**Plasma proteome of adult intensive care patients with sepsis**

Blood plasma was collected from adults with newly diagnosed sepsis in intensive care units at several German university hospitals, on the first and fourth day after diagnosis. Patients who did and did not survive 30 days are pooled here. Sepsis is a dysregulated host response to infection that drives an acute-phase reaction in the liver and activates coagulation and complement. Whole plasma was digested and measured without depleting the most abundant proteins.

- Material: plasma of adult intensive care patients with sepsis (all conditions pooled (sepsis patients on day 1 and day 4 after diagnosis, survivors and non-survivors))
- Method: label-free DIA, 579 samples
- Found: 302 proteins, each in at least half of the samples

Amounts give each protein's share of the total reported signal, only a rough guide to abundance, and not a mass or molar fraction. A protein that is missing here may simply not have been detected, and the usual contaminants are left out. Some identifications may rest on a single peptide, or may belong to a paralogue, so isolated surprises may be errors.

rank	gene name	accession	protein name	share (%)
1	ALB	P02768	Albumin	28
2	P0DOX5	P0DOX5	Immunoglobulin gamma-1 heavy chain	9.4
3	SERPINA1	P01009	Alpha-1-antitrypsin	6.4
4	IGHG2	P01859	Immunoglobulin heavy constant gamma 2	5.6
5	HP	P00738	Haptoglobin	5.5
6	IGKC	P01834	Immunoglobulin kappa constant	3.9
7	IGHA1	P01876	Immunoglobulin heavy constant alpha 1	3.7
8	FGA	P02671	Fibrinogen alpha chain	3.4
9	FGB	P02675	Fibrinogen beta chain	3.1
10	IGLC3	P0DOY3	Immunoglobulin lambda constant 3	2.1
11	APOA1	P02647	Apolipoprotein A-I	1.7
12	FGG	P02679	Fibrinogen gamma chain	1.7
13	SERPINA3	P01011	Alpha-1-antichymotrypsin	1.4
14	C3	P01024	Complement C3	1.3
15	IGHM	P01871	Immunoglobulin heavy constant mu	1.1
16	P0DOX7	P0DOX7	Immunoglobulin kappa light chain	1.1
17	A2M	P01023	Alpha-2-macroglobulin	0.98
18	TF	P02787	Serotransferrin	0.84
19	IGKV3-20	P01619	Immunoglobulin kappa variable 3-20	0.74
20	HPX	P02790	Hemopexin	0.73
21	P0DOX8	P0DOX8	Immunoglobulin lambda-1 light chain	0.71
22	IGHG4	P01861	Immunoglobulin heavy constant gamma 4	0.62
23	SERPING1	P05155	Plasma protease C1 inhibitor	0.6
24	SAA1	P0DJI8	Serum amyloid A-1 protein	0.54
25	IGKV3D-11	A0A0A0MRZ8	Immunoglobulin kappa variable 3D-11	0.52
26	HBA1	P69905	Hemoglobin subunit alpha	0.39
27	A1BG	P04217	Alpha-1B-glycoprotein	0.39
28	VTN	P04004	Vitronectin	0.38
29	CRP	P02741	C-reactive protein	0.35
30	GC	P02774	Vitamin D-binding protein	0.34
31	ITIH4	Q14624	Inter-alpha-trypsin inhibitor heavy chain H4	0.34
32	C4B	P0C0L5	Complement C4-B	0.33
33	APOE	P02649	Apolipoprotein E	0.32
34	HBB	P68871	Hemoglobin subunit beta	0.32
35	APOB	P04114	Apolipoprotein B-100	0.29
36	CP	P00450	Ceruloplasmin	0.27
37	SAA2	P0DJI9	Serum amyloid A-2 protein	0.25
38	ORM1	P02763	Alpha-1-acid glycoprotein 1	0.22
39	LRG1	P02750	Leucine-rich alpha-2-glycoprotein	0.22
40	IGHV3-15	A0A0B4J1V0	Immunoglobulin heavy variable 3-15	0.22
41	CFB	P00751	Complement factor B	0.21
42	SERPINC1	P01008	Antithrombin-III	0.2
43	APOA2	P02652	Apolipoprotein A-II	0.19
44	TTR	P02766	Transthyretin	0.18
45	FN1	P02751	Fibronectin	0.17
46	ITIH2	P19823	Inter-alpha-trypsin inhibitor heavy chain H2	0.17
47	PLG	P00747	Plasminogen	0.16
48	C9	P02748	Complement component C9	0.16
49	C1QC	P02747	Complement C1q subcomponent subunit C	0.16
50	KNG1	P01042	Kininogen-1	0.15
51	IGKV4-1	P06312	Immunoglobulin kappa variable 4-1	0.15
52	C1QB	P02746	Complement C1q subcomponent subunit B	0.15
53	AHSG	P02765	Alpha-2-HS-glycoprotein	0.14
54	IGKV3D-20	A0A0C4DH25	Immunoglobulin kappa variable 3D-20	0.13
55	IGHV3-74	A0A0B4J1X5	Immunoglobulin heavy variable 3-74	0.13
56	SERPIND1	P05546	Heparin cofactor 2	0.13
57	AGT	P01019	Angiotensinogen	0.13
58	ITIH1	P19827	Inter-alpha-trypsin inhibitor heavy chain H1	0.12
59	CLU	P10909	Clusterin	0.12
60	APCS	P02743	Serum amyloid P-component	0.11
61	C5	P01031	Complement C5	0.11
62	APOC3	P02656	Apolipoprotein C-III	0.11
63	C1S	P09871	Complement C1s subcomponent	0.11
64	CFH	P08603	Complement factor H	0.11
65	SAA4	P35542	Serum amyloid A-4 protein	0.11
66	P0DOX2	P0DOX2	Immunoglobulin alpha-2 heavy chain	0.1
67	IGHG3	P01860	Immunoglobulin heavy constant gamma 3	0.1
68	IGLV7-43	P04211	Immunoglobulin lambda variable 7-43	0.1
69	JCHAIN	P01591	Immunoglobulin J chain	0.099
70	IGKV2-28	A0A075B6P5	Immunoglobulin kappa variable 2-28	0.098
71	C1QA	P02745	Complement C1q subcomponent subunit A	0.087
72	SERPINF2	P08697	Alpha-2-antiplasmin	0.082
73	F2	P00734	Prothrombin	0.081
74	C4BPA	P04003	C4b-binding protein alpha chain	0.077
75	APOA4	P06727	Apolipoprotein A-IV	0.073
76	HRG	P04196	Histidine-rich glycoprotein	0.068
77	APOC1	P02654	Apolipoprotein C-I	0.068
78	ITIH3	Q06033	Inter-alpha-trypsin inhibitor heavy chain H3	0.066
79	APOH	P02749	Beta-2-glycoprotein 1	0.065
80	IGKV1-39	P01597	Immunoglobulin kappa variable 1-39	0.062
81	PROS1	P07225	Vitamin K-dependent protein S	0.062
82	CD5L	O43866	CD5 antigen-like	0.06
83	P0DOX6	P0DOX6	Immunoglobulin mu heavy chain	0.059
84	AMBP	P02760	Protein AMBP	0.058
85	ORM2	P19652	Alpha-1-acid glycoprotein 2	0.057
86	SERPINF1	P36955	Pigment epithelium-derived factor	0.057
87	IGHV6-1	A0A0B4J1U7	Immunoglobulin heavy variable 6-1	0.055
88	IGLV1-47	P01700	Immunoglobulin lambda variable 1-47	0.054
89	AFM	P43652	Afamin	0.052
90	IGKV1D-33	P01593	Immunoglobulin kappa variable 1D-33	0.051
91	IGHV3-7	P01780	Immunoglobulin heavy variable 3-7	0.051
92	APOD	P05090	Apolipoprotein D	0.05
93	APOM	O95445	Apolipoprotein M	0.05
94	IGHV4-39	P01824	Immunoglobulin heavy variable 4-39	0.048
95	ACTB	P60709	Actin, cytoplasmic 1	0.047
96	GSN	P06396	Gelsolin	0.047
97	LCP1	P13796	Plastin-2	0.044
98	CPN2	P22792	Carboxypeptidase N subunit 2	0.044
99	IGLV8-61	A0A075B6I0	Immunoglobulin lambda variable 8-61	0.044
100	AZGP1	P25311	Zinc-alpha-2-glycoprotein	0.043
101	C18orf63	Q68DL7	Uncharacterized protein C18orf63	0.041
102	IGKV1-8	A0A0C4DH67	Immunoglobulin kappa variable 1-8	0.041
103	C8G	P07360	Complement component C8 gamma chain	0.04
104	CPN1	P15169	Carboxypeptidase N catalytic chain	0.04
105	F12	P00748	Coagulation factor XII	0.038
106	C6	P13671	Complement component C6	0.035
107	PON1	P27169	Serum paraoxonase/arylesterase 1	0.035
108	C1R	P00736	Complement C1r subcomponent	0.035
109	LBP	P18428	Lipopolysaccharide-binding protein	0.035
110	LUM	P51884	Lumican	0.035
111	IGLV1-51	P01701	Immunoglobulin lambda variable 1-51	0.034
112	APOC2	P02655	Apolipoprotein C-II	0.033
113	IGKV3D-15	A0A087WSY6	Immunoglobulin kappa variable 3D-15	0.033
114	C7	P10643	Complement component C7	0.033
115	IGHV3-49	A0A0A0MS15	Immunoglobulin heavy variable 3-49	0.032
116	C8A	P07357	Complement component C8 alpha chain	0.032
117	RBP4	P02753	Retinol-binding protein 4	0.031
118	IGLV3-27	P01718	Immunoglobulin lambda variable 3-27	0.03
119	C4A	P0C0L4	Complement C4-A	0.029
120	KLKB1	P03952	Plasma kallikrein	0.028
121	F10	P00742	Coagulation factor X	0.027
122	IGLV1-40	P01703	Immunoglobulin lambda variable 1-40	0.027
123	IGLV3-21	P80748	Immunoglobulin lambda variable 3-21	0.027
124	APOL1	O14791	Apolipoprotein L1	0.026
125	SERPINA6	P08185	Corticosteroid-binding globulin	0.026
126	IGLV2-8	P01709	Immunoglobulin lambda variable 2-8	0.025
127	C2	P06681	Complement C2	0.025
128	IGKV2-24	A0A0C4DH68	Immunoglobulin kappa variable 2-24	0.024
129	CFI	P05156	Complement factor I	0.024
130	VWF	P04275	von Willebrand factor	0.023
131	CPB2	Q96IY4	Carboxypeptidase B2	0.022
132	IGLV2-14	P01704	Immunoglobulin lambda variable 2-14	0.021
133	SERPINA7	P05543	Thyroxine-binding globulin	0.02
134	C8B	P07358	Complement component C8 beta chain	0.019
135	FCN3	O75636	Ficolin-3	0.019
136	F9	P00740	Coagulation factor IX	0.019
137	IGKV1-17	P01599	Immunoglobulin kappa variable 1-17	0.018
138	P0DOX3	P0DOX3	Immunoglobulin delta heavy chain	0.018
139	PGLYRP2	Q96PD5	N-acetylmuramoyl-L-alanine amidase	0.017
140	LGALS3BP	Q08380	Galectin-3-binding protein	0.016
141	HBD	P02042	Hemoglobin subunit delta	0.016
142	SERPINA4	P29622	Kallistatin	0.016
143	CFHR1	Q03591	Complement factor H-related protein 1	0.015
144	HPR	P00739	Haptoglobin-related protein	0.013
145	FBLN1	P23142	Fibulin-1	0.013
146	P0DOX4	P0DOX4	Immunoglobulin epsilon heavy chain	0.013
147	IGFALS	P35858	Insulin-like growth factor-binding protein complex acid labile subunit	0.013
148	MASP2	O00187	Mannan-binding lectin serine protease 2	0.013
149	GOT2	P00505	Aspartate aminotransferase, mitochondrial	0.012
150	IGKV2-30	P06310	Immunoglobulin kappa variable 2-30	0.012
151	PZP	P20742	Pregnancy zone protein	0.012
152	IGHV2-26	A0A0B4J1V2	Immunoglobulin heavy variable 2-26	0.012
153	GPLD1	P80108	Phosphatidylinositol-glycan-specific phospholipase D	0.012
154	PNPLA8	Q9NP80	Calcium-independent phospholipase A2-gamma	0.011
155	GPX3	P22352	Glutathione peroxidase 3	0.01
156	IGHV1-18	A0A0C4DH31	Immunoglobulin heavy variable 1-18	0.01
157	F5	P12259	Coagulation factor V	0.01
158	IGLV3-10	A0A075B6K4	Immunoglobulin lambda variable 3-10	0.01
159	SELENOP	P49908	Selenoprotein P	0.0096
160	CA1	P00915	Carbonic anhydrase 1	0.0095
161	IGLV4-69	A0A075B6H9	Immunoglobulin lambda variable 4-69	0.0094
162	IGKV1D-8	A0A087WSZ0	Immunoglobulin kappa variable 1D-8	0.0092
163	IGHV5-51	A0A0C4DH38	Immunoglobulin heavy variable 5-51	0.0091
164	IGKV1D-13	A0A0B4J2D9	Immunoglobulin kappa variable 1D-13	0.009
165	IGHV3-23	P01764	Immunoglobulin heavy variable 3-23	0.0087
166	CFD	P00746	Complement factor D	0.0084
167	SERPINA10	Q9UK55	Protein Z-dependent protease inhibitor	0.0082
168	C1RL	Q9NZP8	Complement C1r subcomponent-like protein	0.0081
169	S100A8	P05109	Protein S100-A8	0.0081
170	IGLV9-49	A0A0B4J1Y8	Immunoglobulin lambda variable 9-49	0.008
171	ACTC1	P68032	Actin, alpha cardiac muscle 1	0.008
172	MASP1	P48740	Mannan-binding lectin serine protease 1	0.0078
173	CD14	P08571	Monocyte differentiation antigen CD14	0.0078
174	IGKV1-5	P01602	Immunoglobulin kappa variable 1-5	0.0076
175	F11	P03951	Coagulation factor XI	0.0075
176	IGHV1-69	P01742	Immunoglobulin heavy variable 1-69	0.0075
177	IGHV1-2	P23083	Immunoglobulin heavy variable 1-2	0.0073
178	PPBP	P02775	Platelet basic protein	0.0073
179	LYZ	P61626	Lysozyme C	0.0072
180	IGFBP3	P17936	Insulin-like growth factor-binding protein 3	0.0072
181	S100A9	P06702	Protein S100-A9	0.0071
182	APOC4	P55056	Apolipoprotein C-IV	0.007
183	FCGBP	Q9Y6R7	IgGFc-binding protein	0.0069
184	PRG4	Q92954	Proteoglycan 4	0.0069
185	CFHR5	Q9BXR6	Complement factor H-related protein 5	0.0067
186	FETUB	Q9UGM5	Fetuin-B	0.0065
187	ATRN	O75882	Attractin	0.0063
188	SERPINA5	P05154	Plasma serine protease inhibitor	0.0062
189	IGKV1-16	P04430	Immunoglobulin kappa variable 1-16	0.0062
190	IGKV1D-16	P01601	Immunoglobulin kappa variable 1D-16	0.0061
191	F13A1	P00488	Coagulation factor XIII A chain	0.0061
192	B2M	P61769	Beta-2-microglobulin	0.006
193	CST3	P01034	Cystatin-C	0.006
194	THBS1	P07996	Thrombospondin-1	0.0058
195	MST1	P26927	Hepatocyte growth factor-like protein	0.0058
196	IGHV4-4	A0A075B6R2	Immunoglobulin heavy variable 4-4	0.0057
197	H2AC11	P0C0S8	Histone H2A type 1	0.0056
198	ECM1	Q16610	Extracellular matrix protein 1	0.0056
199	GP1BA	P07359	Platelet glycoprotein Ib alpha chain	0.0055
200	EFEMP1	Q12805	EGF-containing fibulin-like extracellular matrix protein 1	0.0054
201	QSOX1	O00391	Sulfhydryl oxidase 1	0.0054
202	IGKV6-21	A0A0C4DH24	Immunoglobulin kappa variable 6-21	0.0054
203	ALDOB	P05062	Fructose-bisphosphate aldolase B	0.0054
204	TGFBI	Q15582	Transforming growth factor-beta-induced protein ig-h3	0.0053
205	CFHR4	Q92496	Complement factor H-related protein 4	0.0051
206	CFL1	P23528	Cofilin-1	0.0051
207	IGLV2-11	P01706	Immunoglobulin lambda variable 2-11	0.005
208	H2BC12	O60814	Histone H2B type 1-K	0.005
209	IGLV2-18	A0A075B6J9	Immunoglobulin lambda variable 2-18	0.0049
210	BTD	P43251	Biotinidase	0.0049
211	IGLV3-9	A0A075B6K5	Immunoglobulin lambda variable 3-9	0.0048
212	PF4	P02776	Platelet factor 4	0.0046
213	LCAT	P04180	Phosphatidylcholine-sterol acyltransferase	0.0044
214	FGL1	Q08830	Fibrinogen-like protein 1	0.0044
215	LPA	P08519	Apolipoprotein(a)	0.0044
216	C4BPB	P20851	C4b-binding protein beta chain	0.0043
217	SELL	P14151	L-selectin	0.0043
218	PLTP	P55058	Phospholipid transfer protein	0.0042
219	ADH1C	P00326	Alcohol dehydrogenase 1C	0.0041
220	IDH1	O75874	Isocitrate dehydrogenase [NADP] cytoplasmic	0.004
221	MBL2	P11226	Mannose-binding protein C	0.004
222	PROZ	P22891	Vitamin K-dependent protein Z	0.0039
223	IGHV1-46	P01743	Immunoglobulin heavy variable 1-46	0.0038
224	MAN1A1	P33908	Mannosyl-oligosaccharide 1,2-alpha-mannosidase IA	0.0037
225	IGKV2D-29	A0A075B6S2	Immunoglobulin kappa variable 2D-29	0.0037
226	IGLV3-19	P01714	Immunoglobulin lambda variable 3-19	0.0036
227	FLNA	P21333	Filamin-A	0.0036
228	IGKV1-27	A0A075B6S5	Immunoglobulin kappa variable 1-27	0.0036
229	GAPDH	P04406	Glyceraldehyde-3-phosphate dehydrogenase	0.0036
230	FCGR3A	P08637	Low affinity immunoglobulin gamma Fc region receptor III-A	0.0036
231	ALDOA	P04075	Fructose-bisphosphate aldolase A	0.0035
232	IGFBP2	P18065	Insulin-like growth factor-binding protein 2	0.0035
233	MYH9	P35579	Myosin-9	0.0035
234	HABP2	Q14520	Factor VII-activating protease	0.0034
235	APOF	Q13790	Apolipoprotein F	0.0033
236	PRDX2	P32119	Peroxiredoxin-2	0.0032
237	PROC	P04070	Vitamin K-dependent protein C	0.0032
238	F13B	P05160	Coagulation factor XIII B chain	0.0032
239	HSPA5	P11021	Endoplasmic reticulum chaperone BiP	0.0031
240	VCAM1	P19320	Vascular cell adhesion protein 1	0.003
241	TFRC	P02786	Transferrin receptor protein 1	0.003
242	IGLV1-36	A0A0B4J1U3	Immunoglobulin lambda variable 1-36	0.003
243	HGFAC	Q04756	Hepatocyte growth factor activator serine protease	0.0029
244	IGKV6D-21	A0A0A0MT36	Immunoglobulin kappa variable 6D-21	0.0029
245	CHI3L1	P36222	Chitinase-3-like protein 1	0.0029
246	IGHV3-72	A0A0B4J1Y9	Immunoglobulin heavy variable 3-72	0.0028
247	SHBG	P04278	Sex hormone-binding globulin	0.0027
248	CLEC3B	P05452	Tetranectin	0.0027
249	LDHB	P07195	L-lactate dehydrogenase B chain	0.0026
250	PTGDS	P41222	Prostaglandin-H2 D-isomerase	0.0026
251	H4C1	P62805	Histone H4	0.0025
252	CPS1	P31327	Carbamoyl-phosphate synthase [ammonia], mitochondrial	0.0025
253	GSTO1	P78417	Glutathione S-transferase omega-1	0.0025
254	ENO1	P06733	Alpha-enolase	0.0022
255	HSP90AA1	P07900	Heat shock protein HSP 90-alpha	0.0022
256	AGXT	P21549	Alanine--glyoxylate aminotransferase	0.0022
257	LDHA	P00338	L-lactate dehydrogenase A chain	0.0021
258	PIGR	P01833	Polymeric immunoglobulin receptor	0.002
259	EEF1A1	P68104	Elongation factor 1-alpha 1	0.0019
260	TLN1	Q9Y490	Talin-1	0.0019
261	SOD3	P08294	Extracellular superoxide dismutase [Cu-Zn]	0.0019
262	BCHE	P06276	Cholinesterase	0.0018
263	CNDP1	Q96KN2	Beta-Ala-His dipeptidase	0.0018
264	ITGA2B	P08514	Integrin alpha-IIb	0.0018
265	CAT	P04040	Catalase	0.0018
266	CA2	P00918	Carbonic anhydrase 2	0.0018
267	YWHAZ	P63104	14-3-3 protein zeta/delta	0.0018
268	IGHV3-38	A0A0C4DH36	Probable non-functional immunoglobulin heavy variable 3-38	0.0016
269	HSP90B1	P14625	Endoplasmin	0.0016
270	CTSD	P07339	Cathepsin D	0.0016
271	PEBP1	P30086	Phosphatidylethanolamine-binding protein 1	0.0016
272	RAP1B	P61224	Ras-related protein Rap-1b	0.0016
273	MB	P02144	Myoglobin	0.0016
274	IGHV3-9	P01782	Immunoglobulin heavy variable 3-9	0.0015
275	HSPA8	P11142	Heat shock cognate 71 kDa protein	0.0015
276	B4GALT5	O43286	Beta-1,4-galactosyltransferase 5	0.0014
277	VCL	P18206	Vinculin	0.0014
278	LILRA1	O75019	Leukocyte immunoglobulin-like receptor subfamily A member 1	0.0014
279	GOT1	P17174	Aspartate aminotransferase, cytoplasmic	0.0014
280	ADIPOQ	Q15848	Adiponectin	0.0014
281	PFN1	P07737	Profilin-1	0.0013
282	VSIG4	Q9Y279	V-set and immunoglobulin domain-containing protein 4	0.0013
283	MSN	P26038	Moesin	0.0012
284	PRTN3	P24158	Myeloblastin	0.0011
285	LCN2	P80188	Neutrophil gelatinase-associated lipocalin	0.0011
286	CAMP	P49913	Cathelicidin antimicrobial peptide	0.0011
287	LYVE1	Q9Y5Y7	Lymphatic vessel endothelial hyaluronic acid receptor 1	0.0011
288	TUBA1B	P68363	Tubulin alpha-1B chain	0.001
289	TALDO1	P37837	Transaldolase	0.001
290	TKT	P29401	Transketolase	0.001
291	PEPD	P12955	Xaa-Pro dipeptidase	0.00093
292	SOD2	P04179	Superoxide dismutase [Mn], mitochondrial	0.00093
293	PRDX6	P30041	Peroxiredoxin-6	0.00082
294	ACTN1	P12814	Alpha-actinin-1	0.00074
295	ICAM1	P05362	Intercellular adhesion molecule 1	0.00073
296	PDIA3	P30101	Protein disulfide-isomerase A3	0.00069
297	UGP2	Q16851	UTP--glucose-1-phosphate uridylyltransferase	0.00067
298	P4HB	P07237	Protein disulfide-isomerase	0.00057
299	SELENBP1	Q13228	Methanethiol oxidase	0.00052
300	TPI1	P60174	Triosephosphate isomerase	0.00052
301	ZYX	Q15942	Zyxin	0.00035
302	HSP90AB1	P08238	Heat shock protein HSP 90-beta	0.00032

Albumin, immunoglobulins, alpha-1-antitrypsin, haptoglobin and fibrinogen chains lead the list, as expected for undepleted plasma. The acute-phase reactants serum amyloid A-1 and C-reactive protein rank among the top few dozen proteins, reflecting the inflammatory state of these patients. Hemoglobin subunits are also detected, most likely from red cell lysis during sampling or disease-related hemolysis. Values are shares of total measured intensity, not absolute concentrations. The 579 samples come from 363 patients, many sampled on both days, so the replicates are not all independent individuals.